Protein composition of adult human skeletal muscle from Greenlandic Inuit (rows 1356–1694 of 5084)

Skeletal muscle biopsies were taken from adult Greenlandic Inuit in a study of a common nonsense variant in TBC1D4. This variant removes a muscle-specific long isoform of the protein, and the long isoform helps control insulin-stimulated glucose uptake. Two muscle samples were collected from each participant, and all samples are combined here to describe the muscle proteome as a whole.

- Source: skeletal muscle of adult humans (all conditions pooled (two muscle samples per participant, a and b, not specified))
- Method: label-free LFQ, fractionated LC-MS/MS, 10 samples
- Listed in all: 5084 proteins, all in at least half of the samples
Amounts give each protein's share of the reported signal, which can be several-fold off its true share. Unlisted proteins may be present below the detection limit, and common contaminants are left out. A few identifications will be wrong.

SRSF3 (Serine/arginine-rich splicing factor 3) [P84103]: 46 ppm; CPT1B (Carnitine O-palmitoyltransferase 1, muscle isoform) [Q92523]: 46 ppm; COQ7 (NADPH-dependent 3-demethoxyubiquinone 3-hydroxylase, mitochondrial) [Q99807]: 46 ppm; PSMD2 (26S proteasome non-ATPase regulatory subunit 2) [Q13200]: 46 ppm; RPL24 (Large ribosomal subunit protein eL24) [P83731]: 46 ppm; GDE1 (Glycerophosphodiester phosphodiesterase 1) [Q9NZC3]: 46 ppm; UNC5D (Netrin receptor UNC5D) [Q6UXZ4]: 46 ppm; NAXE (NAD(P)H-hydrate epimerase) [Q8NCW5]: 46 ppm; ABHD14B (Putative protein-lysine deacylase ABHD14B) [Q96IU4]: 46 ppm; ZFYVE26 (Zinc finger FYVE domain-containing protein 26) [Q68DK2]: 46 ppm; IMPA1 (Inositol monophosphatase 1) [P29218]: 46 ppm; RPL13A (Large ribosomal subunit protein uL13) [P40429]: 45 ppm; PSMA1 (Proteasome subunit alpha type-1) [P25786]: 45 ppm; NGLY1 (Peptide-N(4)-(N-acetyl-beta-glucosaminyl)asparagine amidase) [Q96IV0]: 45 ppm; IDH1 (Isocitrate dehydrogenase [NADP] cytoplasmic) [O75874]: 45 ppm; MTUS2 (Microtubule-associated tumor suppressor candidate 2) [Q5JR59]: 45 ppm; ALPK2 (Alpha-protein kinase 2) [Q86TB3]: 45 ppm; RPS20 (Small ribosomal subunit protein uS10) [P60866]: 45 ppm; RIPOR1 (Rho family-interacting cell polarization regulator 1) [Q6ZS17]: 45 ppm; ANAPC2 (Anaphase-promoting complex subunit 2) [Q9UJX6]: 45 ppm; NDUFS6 (NADH dehydrogenase [ubiquinone] iron-sulfur protein 6, mitochondrial) [O75380]: 45 ppm; ANK2 (Ankyrin-2) [Q01484]: 45 ppm; COL4A4 (Collagen alpha-4(IV) chain) [P53420]: 45 ppm; PIK3C2G (Phosphatidylinositol 3-kinase C2 domain-containing subunit gamma) [O75747]: 45 ppm, seen in 8 of 10; FECH (Ferrochelatase, mitochondrial) [P22830]: 45 ppm.
NDUFV2 (NADH dehydrogenase [ubiquinone] flavoprotein 2, mitochondrial) [P19404]: 45 ppm; EPDR1 (Mammalian ependymin-related protein 1) [Q9UM22]: 45 ppm; CIT (Citron Rho-interacting kinase) [O14578]: 45 ppm; POTEI (POTE ankyrin domain family member I) [P0CG38]: 45 ppm; NUMBL (Numb-like protein) [Q9Y6R0]: 45 ppm; CDK2 (Cyclin-dependent kinase 2) [P24941]: 45 ppm; NAA25 (N-alpha-acetyltransferase 25, NatB auxiliary subunit) [Q14CX7]: 45 ppm; HNRNPH1 (Heterogeneous nuclear ribonucleoprotein H) [P31943]: 45 ppm; SCARB2 (Lysosome membrane protein 2) [Q14108]: 45 ppm; MTAP (S-methyl-5'-thioadenosine phosphorylase) [Q13126]: 45 ppm; ARMT1 (Damage-control phosphatase ARMT1) [Q9H993]: 45 ppm; USP24 (Ubiquitin carboxyl-terminal hydrolase 24) [Q9UPU5]: 45 ppm; HEBP2 (Heme-binding protein 2) [Q9Y5Z4]: 45 ppm; TRAPPC12 (Trafficking protein particle complex subunit 12) [Q8WVT3]: 45 ppm; SCCPDH (Saccharopine dehydrogenase-like oxidoreductase) [Q8NBX0]: 45 ppm; TMA7B (Translation machinery-associated protein 7B) [A0A024R1R8]: 45 ppm; GET3 (ATPase GET3) [O43681]: 45 ppm; SSR1 (Translocon-associated protein subunit alpha) [P43307]: 45 ppm, seen in 8 of 10; IQCE (IQ domain-containing protein E) [C9J5R6]: 45 ppm; MYO1C (Unconventional myosin-Ic) [O00159]: 45 ppm; ADIPOQ (Adiponectin) [Q15848]: 44 ppm; RPS6 (Small ribosomal subunit protein eS6) [P62753]: 44 ppm; ACSS3 (Acyl-CoA synthetase short-chain family member 3, mitochondrial) [Q9H6R3]: 44 ppm; TMEM182 (Transmembrane protein 182) [Q6ZP80]: 44 ppm, seen in 8 of 10; PSMD6 (26S proteasome non-ATPase regulatory subunit 6) [Q15008]: 44 ppm.
CSTB (Cystatin-B) [P04080]: 44 ppm; ZC3H13 (Zinc finger CCCH domain-containing protein 13) [Q5T200]: 44 ppm; WDR76 (WD repeat-containing protein 76) [Q9H967]: 44 ppm; NARS1 (Asparagine--tRNA ligase, cytoplasmic) [O43776]: 44 ppm; IVD (Isovaleryl-CoA dehydrogenase, mitochondrial) [P26440]: 44 ppm; JPH4 (Junctophilin-4) [Q96JJ6]: 44 ppm; CCT2 (T-complex protein 1 subunit beta) [P78371]: 44 ppm; CHERP (Calcium homeostasis endoplasmic reticulum protein) [Q8IWX8]: 44 ppm; PLCL2 (Inactive phospholipase C-like protein 2) [Q9UPR0]: 44 ppm; MKRN2 (E3 ubiquitin-protein ligase makorin-2) [Q9H000]: 44 ppm; GXYLT1 (Glucoside xylosyltransferase 1) [Q4G148]: 44 ppm; AHSG (Alpha-2-HS-glycoprotein) [P02765]: 44 ppm; BAG6 (Large proline-rich protein BAG6) [P46379]: 44 ppm; MARS1 (Methionine--tRNA ligase, cytoplasmic) [P56192]: 44 ppm; CDK5RAP3 (CDK5 regulatory subunit-associated protein 3) [Q96JB5]: 44 ppm; SBDS (Ribosome maturation protein SBDS) [Q9Y3A5]: 44 ppm; RPS12 (Small ribosomal subunit protein eS12) [P25398]: 44 ppm; SRP68 (Signal recognition particle subunit SRP68) [Q9UHB9]: 43 ppm; PLTP (Phospholipid transfer protein) [P55058]: 43 ppm; MPO (Myeloperoxidase) [P05164]: 43 ppm, seen in 9 of 10; CIC (Protein capicua homolog) [I3L2J0]: 43 ppm; MTCL2 (Microtubule cross-linking factor 2) [O94964]: 43 ppm; IDH3B (Isocitrate dehydrogenase [NAD] subunit beta, mitochondrial) [O43837]: 43 ppm; ACOT11 (Acyl-coenzyme A thioesterase 11) [Q8WXI4]: 43 ppm; HSD17B11 (Estradiol 17-beta-dehydrogenase 11) [Q8NBQ5]: 43 ppm.
PPP2R2A (Serine/threonine-protein phosphatase 2A 55 kDa regulatory subunit B alpha isoform) [P63151]: 43 ppm; RPL10A (Large ribosomal subunit protein uL1) [P62906]: 43 ppm; GABBR1 (Gamma-aminobutyric acid type B receptor subunit 1) [Q9UBS5]: 43 ppm; C5 (Complement C5) [P01031]: 43 ppm; RPS11 (Small ribosomal subunit protein uS17) [P62280]: 43 ppm; COL2A1 (Collagen alpha-1(II) chain) [P02458]: 43 ppm; PAFAH1B1 (Platelet-activating factor acetylhydrolase IB subunit beta) [P43034]: 43 ppm; BCORL1 (BCL-6 corepressor-like protein 1) [Q5H9F3]: 43 ppm; MEPCE (7SK snRNA methylphosphate capping enzyme) [Q7L2J0]: 43 ppm; RPS14 (Small ribosomal subunit protein uS11) [P62263]: 43 ppm; LRRC9 (Leucine-rich repeat-containing protein 9) [Q6ZRR7]: 43 ppm; RAB3GAP1 (Rab3 GTPase-activating protein catalytic subunit) [Q15042]: 43 ppm; MAP3K20 (Mitogen-activated protein kinase kinase kinase 20) [Q9NYL2]: 43 ppm; TXNRD1 (Thioredoxin reductase 1, cytoplasmic) [Q16881]: 43 ppm; PLCH1 (1-phosphatidylinositol 4,5-bisphosphate phosphodiesterase eta-1) [Q4KWH8]: 43 ppm; WNK1 (Serine/threonine-protein kinase WNK1) [Q9H4A3]: 43 ppm; EMC10 (ER membrane protein complex subunit 10) [Q5UCC4]: 42 ppm; LSG1 (Large subunit GTPase 1 homolog) [Q9H089]: 42 ppm; TNC (Tenascin) [P24821]: 42 ppm; MYH15 (Myosin-15) [Q9Y2K3]: 42 ppm; RPS2 (Small ribosomal subunit protein uS5) [P15880]: 42 ppm; DMTN (Dematin) [Q08495]: 42 ppm; MGAT1 (Alpha-1,3-mannosyl-glycoprotein 2-beta-N-acetylglucosaminyltransferase) [P26572]: 42 ppm; HNRNPA1/HNRNPA1L3 (Heterogeneous nuclear ribonucleoprotein A1) [P09651]: 42 ppm; SEPTIN2 (Septin-2) [Q15019]: 42 ppm.
CNGB1 (Cyclic nucleotide-gated channel beta-1) [Q14028]: 42 ppm; TOP1 (DNA topoisomerase 1) [P11387]: 42 ppm; GC (Vitamin D-binding protein) [P02774]: 42 ppm; CCT6A (T-complex protein 1 subunit zeta) [P40227]: 42 ppm; PAFAH1B2 (Platelet-activating factor acetylhydrolase IB subunit alpha2) [J3KNE3]: 42 ppm; GPHN (Gephyrin) [Q9NQX3]: 42 ppm; ASH1L (Histone-lysine N-methyltransferase ASH1L) [Q9NR48]: 42 ppm; SPEG (Striated muscle preferentially expressed protein kinase) [Q15772]: 42 ppm; ALDH18A1 (Delta-1-pyrroline-5-carboxylate synthase) [P54886]: 42 ppm; RAB35 (Ras-related protein Rab-35) [Q15286]: 42 ppm; NDUFB8 (NADH dehydrogenase [ubiquinone] 1 beta subcomplex subunit 8, mitochondrial) [O95169]: 42 ppm; CAPN2 (Calpain-2 catalytic subunit) [P17655]: 42 ppm; LONP1 (Lon protease homolog, mitochondrial) [P36776]: 42 ppm; SLC16A1 (Monocarboxylate transporter 1) [P53985]: 42 ppm; ACADSB (Short/branched chain specific acyl-CoA dehydrogenase, mitochondrial) [P45954]: 41 ppm; DTNA (Dystrobrevin alpha) [Q9Y4J8]: 41 ppm; MYBBP1A (Myb-binding protein 1A) [Q9BQG0]: 41 ppm; MAST2 (Microtubule-associated serine/threonine-protein kinase 2) [Q6P0Q8]: 41 ppm; ECD (Protein ecdysoneless homolog) [O95905]: 41 ppm; EIF3A (Eukaryotic translation initiation factor 3 subunit A) [Q14152]: 41 ppm; NDUFA6 (NADH dehydrogenase [ubiquinone] 1 alpha subcomplex subunit 6) [P56556]: 41 ppm; STRN3 (Striatin-3) [Q13033]: 41 ppm; MRPL23 (Large ribosomal subunit protein uL23m) [Q16540]: 41 ppm; TNS1 (Tensin-1) [Q9HBL0]: 41 ppm; NDUFA3 (NADH dehydrogenase [ubiquinone] 1 alpha subcomplex subunit 3) [O95167]: 41 ppm.
NDUFA2 (NADH dehydrogenase [ubiquinone] 1 alpha subcomplex subunit 2) [O43678]: 41 ppm; NSFL1C (NSFL1 cofactor p47) [Q9UNZ2]: 41 ppm; RPS24 (Small ribosomal subunit protein eS24) [P62847]: 41 ppm; ABCA3 (Phospholipid-transporting ATPase ABCA3) [Q99758]: 41 ppm, seen in 9 of 10; PDIA6 (Protein disulfide-isomerase A6) [Q15084]: 41 ppm; MINDY1 (Ubiquitin carboxyl-terminal hydrolase MINDY-1) [Q8N5J2]: 41 ppm; MAP2K2 (Dual specificity mitogen-activated protein kinase kinase 2) [P36507]: 41 ppm; PPP2R5A (Serine/threonine-protein phosphatase 2A 56 kDa regulatory subunit alpha isoform) [Q15172]: 40 ppm; LSS (Lanosterol synthase) [P48449]: 40 ppm; NOMO2/NOMO3/NOMO1 (BOS complex subunit NOMO2) [Q5JPE7]: 40 ppm; FLAD1 (FAD synthase) [Q8NFF5]: 40 ppm; PRKCSH (Glucosidase 2 subunit beta) [P14314]: 40 ppm; PRKCE (Protein kinase C epsilon type) [Q02156]: 40 ppm; SART3 (Spliceosome associated factor 3, U4/U6 recycling protein) [Q15020]: 40 ppm; PDAP1 (28 kDa heat- and acid-stable phosphoprotein) [Q13442]: 40 ppm; HACD2 (Very-long-chain (3R)-3-hydroxyacyl-CoA dehydratase 2) [Q6Y1H2]: 40 ppm; VAPA (Vesicle-associated membrane protein-associated protein A) [Q9P0L0]: 40 ppm; MAP2K1 (Dual specificity mitogen-activated protein kinase kinase 1) [Q02750]: 40 ppm; RPS6KA3 (Ribosomal protein S6 kinase alpha-3) [P51812]: 40 ppm; NAGLU (Alpha-N-acetylglucosaminidase) [P54802]: 40 ppm; AGPS (Alkyldihydroxyacetonephosphate synthase, peroxisomal) [O00116]: 40 ppm; ACAA1 (3-ketoacyl-CoA thiolase, peroxisomal) [P09110]: 40 ppm; DNMBP (Dynamin-binding protein) [Q6XZF7]: 40 ppm; CHD8 (Chromodomain-helicase-DNA-binding protein 8) [Q9HCK8]: 40 ppm; ABL1 (Tyrosine-protein kinase ABL1) [P00519]: 40 ppm.
ANKRD44 (Serine/threonine-protein phosphatase 6 regulatory ankyrin repeat subunit B) [Q8N8A2]: 40 ppm, seen in 9 of 10; KARS1 (Lysine--tRNA ligase) [Q15046]: 40 ppm; FAH (Fumarylacetoacetase) [P16930]: 39 ppm; AGO1 (Protein argonaute-1) [Q9UL18]: 39 ppm; RGS3 (Regulator of G-protein signaling 3) [P49796]: 39 ppm; DPYSL2 (Dihydropyrimidinase-related protein 2) [Q16555]: 39 ppm; AFG3L2 (Mitochondrial inner membrane m-AAA protease component AFG3L2) [Q9Y4W6]: 39 ppm; TACO1 (Translational activator of cytochrome c oxidase 1) [Q9BSH4]: 39 ppm; CMPK1 (UMP-CMP kinase) [P30085]: 39 ppm; SEC23IP (SEC23-interacting protein) [Q9Y6Y8]: 39 ppm; SRSF2 (Serine/arginine-rich splicing factor 2) [Q01130]: 39 ppm; RAP1B/RAP1BL (Ras-related protein Rap-1b) [P61224]: 39 ppm; CKAP5 (Cytoskeleton-associated protein 5) [Q14008]: 39 ppm; TICAM2/TMED7 (TIR domain-containing adapter molecule 2) [Q86XR7]: 39 ppm; MRI1 (Methylthioribose-1-phosphate isomerase) [Q9BV20]: 39 ppm; GSTZ1 (Maleylacetoacetate isomerase) [A0A0A0MR33]: 39 ppm; CFB (Complement factor B) [P00751]: 39 ppm; SERPINB1 (Leukocyte elastase inhibitor) [P30740]: 39 ppm; ECE1 (Endothelin-converting enzyme 1) [P42892]: 39 ppm; EMC7 (Endoplasmic reticulum membrane protein complex subunit 7) [Q9NPA0]: 39 ppm; SERBP1 (SERPINE1 mRNA-binding protein 1) [Q8NC51]: 39 ppm; LAP3 (Cytosol aminopeptidase) [P28838]: 39 ppm; ALDH6A1 (Methylmalonate-semialdehyde/malonate-semialdehyde dehydrogenase [acylating], mitochondrial) [Q02252]: 39 ppm; CSTF2T (Cleavage stimulation factor subunit 2 tau variant) [Q9H0L4]: 39 ppm; YES1 (Tyrosine-protein kinase Yes) [P07947]: 39 ppm.
RAB5B (Ras-related protein Rab-5B) [P61020]: 38 ppm; ENGASE (Cytosolic endo-beta-N-acetylglucosaminidase) [Q8NFI3]: 38 ppm; ANGPT1 (Angiopoietin-1) [Q15389]: 38 ppm; RBBP6 (E3 ubiquitin-protein ligase RBBP6) [A0A2R8Y880]: 38 ppm; MAP4K4 (Mitogen-activated protein kinase kinase kinase kinase 4) [O95819]: 38 ppm; RPS18 (Small ribosomal subunit protein uS13) [P62269]: 38 ppm; GK/GK3 (Glycerol kinase) [P32189]: 38 ppm; APCS (Serum amyloid P-component) [P02743]: 38 ppm; KPNA4 (Importin subunit alpha-3) [O00629]: 38 ppm; CILP (Cartilage intermediate layer protein 1) [O75339]: 38 ppm; HTATSF1 (17S U2 SnRNP complex component HTATSF1) [O43719]: 38 ppm; USO1 (General vesicular transport factor p115) [O60763]: 38 ppm; METTL3 (N(6)-adenosine-methyltransferase catalytic subunit METTL3) [Q86U44]: 38 ppm; SLMAP (Sarcolemmal membrane-associated protein) [Q14BN4]: 38 ppm; RIDA (2-iminobutanoate/2-iminopropanoate deaminase) [P52758]: 38 ppm; RPN1 (Dolichyl-diphosphooligosaccharide--protein glycosyltransferase subunit 1) [P04843]: 38 ppm; APOH (Beta-2-glycoprotein 1) [P02749]: 38 ppm; MAPT (Microtubule-associated protein tau) [P10636]: 38 ppm; CDC34 (Ubiquitin-conjugating enzyme E2 R1) [P49427]: 38 ppm; RPL31 (Large ribosomal subunit protein eL31) [P62899]: 38 ppm; ZW10 (Centromere/kinetochore protein zw10 homolog) [O43264]: 38 ppm; TST (Thiosulfate sulfurtransferase) [Q16762]: 38 ppm; CENPE (Centromere-associated protein E) [Q02224]: 38 ppm; TRIP11 (Thyroid receptor-interacting protein 11) [Q15643]: 38 ppm; PROB1 (Proline-rich basic protein 1) [E7EW31]: 38 ppm.
STAT3 (Signal transducer and activator of transcription 3) [P40763]: 38 ppm; GAR1 (H/ACA ribonucleoprotein complex subunit 1) [Q9NY12]: 38 ppm; SRSF7 (Serine/arginine-rich splicing factor 7) [Q16629]: 38 ppm; LRRC47 (Leucine-rich repeat-containing protein 47) [Q8N1G4]: 37 ppm; ACOT13 (Acyl-coenzyme A thioesterase 13) [Q9NPJ3]: 37 ppm; APOA1 (Apolipoprotein A-I) [P02647]: 37 ppm; COPS3 (COP9 signalosome complex subunit 3) [Q9UNS2]: 37 ppm; DCAF15 (DDB1- and CUL4-associated factor 15) [Q66K64]: 37 ppm; VTN (Vitronectin) [P04004]: 37 ppm; NIPSNAP3A (Protein NipSnap homolog 3A) [Q9UFN0]: 37 ppm; RRBP1 (Ribosome-binding protein 1) [Q9P2E9]: 37 ppm; SMTNL2 (Smoothelin-like protein 2) [Q2TAL5]: 37 ppm; PSMD3 (26S proteasome non-ATPase regulatory subunit 3) [O43242]: 37 ppm; CEP164 (Centrosomal protein of 164 kDa) [Q9UPV0]: 37 ppm; MYH16 (Putative uncharacterized protein MYH16) [Q9H6N6]: 37 ppm; PLCE1 (1-phosphatidylinositol 4,5-bisphosphate phosphodiesterase epsilon-1) [Q9P212]: 37 ppm, seen in 9 of 10; ASPM (Abnormal spindle-like microcephaly-associated protein) [Q8IZT6]: 37 ppm; ACO1 (Cytoplasmic aconitate hydratase) [P21399]: 37 ppm; TJP2 (Tight junction protein 2) [Q9UDY2]: 37 ppm; PHKA2 (Phosphorylase b kinase regulatory subunit alpha, liver isoform) [P46019]: 37 ppm; LMOD2 (Leiomodin-2) [Q6P5Q4]: 37 ppm; PIN1 (Peptidyl-prolyl cis-trans isomerase NIMA-interacting 1) [Q13526]: 37 ppm; CTDP1 (RNA polymerase II subunit A C-terminal domain phosphatase) [Q9Y5B0]: 37 ppm; U2SURP (U2 snRNP-associated SURP motif-containing protein) [O15042]: 37 ppm; SMYD5 (Protein-lysine N-trimethyltransferase SMYD5) [Q6GMV2]: 37 ppm.
MYBPH (Myosin-binding protein H) [Q13203]: 37 ppm; PSMD5 (26S proteasome non-ATPase regulatory subunit 5) [Q16401]: 37 ppm; G6PD (Glucose-6-phosphate 1-dehydrogenase) [P11413]: 37 ppm; SRSF6 (Serine/arginine-rich splicing factor 6) [Q13247]: 37 ppm; FAT1 (Protocadherin Fat 1) [Q14517]: 37 ppm; UBE2O ((E3-independent) E2 ubiquitin-conjugating enzyme) [Q9C0C9]: 36 ppm; SHMT1 (Serine hydroxymethyltransferase, cytosolic) [P34896]: 36 ppm; SAMHD1 (Deoxynucleoside triphosphate triphosphohydrolase SAMHD1) [Q9Y3Z3]: 36 ppm; FIP1L1 [A0A0B4J203]: 36 ppm; TPP2 (Tripeptidyl-peptidase 2) [P29144]: 36 ppm; PA2G4 (Proliferation-associated protein 2G4) [Q9UQ80]: 36 ppm; FREM2 (FRAS1-related extracellular matrix protein 2) [Q5SZK8]: 36 ppm; FITM1 (Fat storage-inducing transmembrane protein 1) [A5D6W6]: 36 ppm; RAB14 (Ras-related protein Rab-14) [P61106]: 36 ppm; NOD1 (Nucleotide-binding oligomerization domain-containing protein 1) [Q9Y239]: 36 ppm; PPP1R7 (Protein phosphatase 1 regulatory subunit 7) [Q15435]: 36 ppm; BLM (RecQ-like DNA helicase BLM) [P54132]: 36 ppm; RPL9 (Large ribosomal subunit protein uL6) [P32969]: 36 ppm; NEXN (Nexilin) [Q0ZGT2]: 36 ppm; SUN2 (SUN domain-containing protein 2) [Q9UH99]: 36 ppm; RPN2 (Dolichyl-diphosphooligosaccharide--protein glycosyltransferase subunit 2) [P04844]: 36 ppm; CLIC4 (Chloride intracellular channel protein 4) [Q9Y696]: 36 ppm; TRAPPC10 (Trafficking protein particle complex subunit 10) [P48553]: 36 ppm; NKTR (NK-tumor recognition protein) [P30414]: 36 ppm; IMPA2 (Inositol monophosphatase 2) [O14732]: 36 ppm.
NOLC1 (Nucleolar and coiled-body phosphoprotein 1) [Q14978]: 36 ppm; USP9X (Ubiquitin carboxyl-terminal hydrolase 9X) [Q93008]: 36 ppm; PDIA3 (Protein disulfide-isomerase A3) [P30101]: 36 ppm; RYR2 (Ryanodine receptor 2) [Q92736]: 36 ppm; CPPED1 (Serine/threonine-protein phosphatase CPPED1) [Q9BRF8]: 35 ppm; RBMX (RNA-binding motif protein, X chromosome) [P38159]: 35 ppm; SYNE3 (Nesprin-3) [Q6ZMZ3]: 35 ppm; UBA3 (NEDD8-activating enzyme E1 catalytic subunit) [Q8TBC4]: 35 ppm; ILF3 (Interleukin enhancer-binding factor 3) [Q12906]: 35 ppm; CARS2 (Probable cysteine--tRNA ligase, mitochondrial) [Q9HA77]: 35 ppm; UBE2G1 (Ubiquitin-conjugating enzyme E2 G1) [P62253]: 35 ppm; ATP9A (Probable phospholipid-transporting ATPase IIA) [O75110]: 35 ppm, seen in 6 of 10; RPL5 (Large ribosomal subunit protein uL18) [P46777]: 35 ppm; BDP1 (Transcription factor TFIIIB component B'' homolog) [A6H8Y1]: 35 ppm; VILL (Villin-like protein) [O15195]: 35 ppm; EXOC4 (Exocyst complex component 4) [Q96A65]: 35 ppm; GCLC (Glutamate--cysteine ligase catalytic subunit) [P48506]: 35 ppm; COL28A1 (Collagen alpha-1(XXVIII) chain) [Q2UY09]: 35 ppm; PURA (Transcriptional activator protein Pur-alpha) [Q00577]: 35 ppm; PRPF8 (Pre-mRNA-processing-splicing factor 8) [Q6P2Q9]: 35 ppm; ALPK3 (Alpha-protein kinase 3) [Q96L96]: 35 ppm; GNAS (Guanine nucleotide-binding protein G(s) subunit alpha isoforms XLas) [Q5JWF2]: 35 ppm; OMA1 (Metalloendopeptidase OMA1, mitochondrial) [Q96E52]: 35 ppm; MTX2 (Metaxin-2) [O75431]: 35 ppm; AGRN (Agrin) [O00468]: 35 ppm.
SRSF9 (Serine/arginine-rich splicing factor 9) [Q13242]: 35 ppm; METTL14 (N(6)-adenosine-methyltransferase non-catalytic subunit METTL14) [Q9HCE5]: 35 ppm; GMPR (GMP reductase 1) [P36959]: 35 ppm; PGD (6-phosphogluconate dehydrogenase, decarboxylating) [P52209]: 35 ppm; ABLIM2 (Actin-binding LIM protein 2) [Q6H8Q1]: 35 ppm; PNPO (Pyridoxine-5'-phosphate oxidase) [Q9NVS9]: 35 ppm; SNU13 (NHP2-like protein 1) [P55769]: 35 ppm; IARS1 (Isoleucine--tRNA ligase, cytoplasmic) [P41252]: 35 ppm; GCSH (Glycine cleavage system H protein, mitochondrial) [P23434]: 35 ppm; PCYT2 (Ethanolamine-phosphate cytidylyltransferase) [Q99447]: 35 ppm; RAF1 (RAF proto-oncogene serine/threonine-protein kinase) [P04049]: 35 ppm; SLC16A3 (Monocarboxylate transporter 4) [O15427]: 35 ppm; ARL2 (ADP-ribosylation factor-like protein 2) [P36404]: 35 ppm; MUC16 (Mucin-16) [Q8WXI7]: 34 ppm; TMEM143 (Transmembrane protein 143) [Q96AN5]: 34 ppm; RPLP2 (Large ribosomal subunit protein P2) [P05387]: 34 ppm; RPL30 (Large ribosomal subunit protein eL30) [P62888]: 34 ppm; AGMAT (Guanidino acid hydrolase, mitochondrial) [Q9BSE5]: 34 ppm; ADPRS (ADP-ribosylhydrolase ARH3) [Q9NX46]: 34 ppm; PPM1A (Protein phosphatase 1A) [P35813]: 34 ppm; DPP9 (Dipeptidyl peptidase 9) [Q86TI2]: 34 ppm; ARHGAP30 (Rho GTPase-activating protein 30) [Q7Z6I6]: 34 ppm, seen in 5 of 10; ACOT9 (Acyl-coenzyme A thioesterase 9, mitochondrial) [Q9Y305]: 34 ppm; IARS2 (Isoleucine--tRNA ligase, mitochondrial) [Q9NSE4]: 34 ppm; ACTR3 (Actin-related protein 3) [P61158]: 34 ppm.
NAA35 (N-alpha-acetyltransferase 35, NatC auxiliary subunit) [Q5VZE5]: 34 ppm; ADGRL3 (Adhesion G protein-coupled receptor L3) [Q9HAR2]: 34 ppm; DPP3 (Dipeptidyl peptidase 3) [Q9NY33]: 34 ppm; DHX16 (Pre-mRNA-splicing factor ATP-dependent RNA helicase DHX16) [O60231]: 34 ppm; FARSB (Phenylalanine--tRNA ligase beta subunit) [Q9NSD9]: 34 ppm; CPEB2 (Cytoplasmic polyadenylation element-binding protein 2) [Q7Z5Q1]: 34 ppm; PSMD1 (26S proteasome non-ATPase regulatory subunit 1) [Q99460]: 34 ppm; RPL21 (Large ribosomal subunit protein eL21) [P46778]: 34 ppm; NUDT9 (ADP-ribose pyrophosphatase, mitochondrial) [Q9BW91]: 34 ppm; CLSPN (Claspin) [Q9HAW4]: 34 ppm; YY1 (Transcriptional repressor protein YY1) [P25490]: 34 ppm; DHX9 (ATP-dependent RNA helicase A) [Q08211]: 34 ppm; NDUFA7 (NADH dehydrogenase [ubiquinone] 1 alpha subcomplex subunit 7) [O95182]: 34 ppm; ARHGAP17 (Rho GTPase-activating protein 17) [Q68EM7]: 34 ppm; CPA3 (Mast cell carboxypeptidase A) [P15088]: 34 ppm; CAST (Calpastatin) [P20810]: 34 ppm; ATIC (Bifunctional purine biosynthesis protein ATIC) [P31939]: 33 ppm; NES (Nestin) [P48681]: 33 ppm; RPS13 (Small ribosomal subunit protein uS15) [P62277]: 33 ppm; PTPA (Serine/threonine-protein phosphatase 2A activator) [Q15257]: 33 ppm; RRP12 (RRP12-like protein) [Q5JTH9]: 33 ppm; CLUH (Clustered mitochondria protein homolog) [O75153]: 33 ppm; DNM1L (Dynamin-1-like protein) [O00429]: 33 ppm; PRX (Periaxin) [Q9BXM0]: 33 ppm; RPL32 (Large ribosomal subunit protein eL32) [P62910]: 33 ppm.
TBC1D10B (TBC1 domain family member 10B) [Q4KMP7]: 33 ppm; OGN (Mimecan) [P20774]: 33 ppm; POGLUT3 (Protein O-glucosyltransferase 3) [Q7Z4H8]: 33 ppm; LAMP2 (Lysosome-associated membrane glycoprotein 2) [P13473]: 33 ppm; NDUFB4 (NADH dehydrogenase [ubiquinone] 1 beta subcomplex subunit 4) [O95168]: 33 ppm; ATG9A (Autophagy-related protein 9A) [Q7Z3C6]: 33 ppm; ADPRH (ADP-ribosylhydrolase ARH1) [P54922]: 33 ppm; CNP (2',3'-cyclic-nucleotide 3'-phosphodiesterase) [P09543]: 33 ppm; MYO7B (Unconventional myosin-VIIb) [Q6PIF6]: 33 ppm; DIABLO (Diablo IAP-binding mitochondrial protein) [Q9NR28]: 33 ppm; COA3 (Cytochrome c oxidase assembly factor 3 homolog, mitochondrial) [Q9Y2R0]: 33 ppm, seen in 8 of 10; DDX3X (ATP-dependent RNA helicase DDX3X) [O00571]: 33 ppm; SEC24C (Protein transport protein Sec24C) [P53992]: 33 ppm; PEX19 (Peroxisomal biogenesis factor 19) [P40855]: 33 ppm.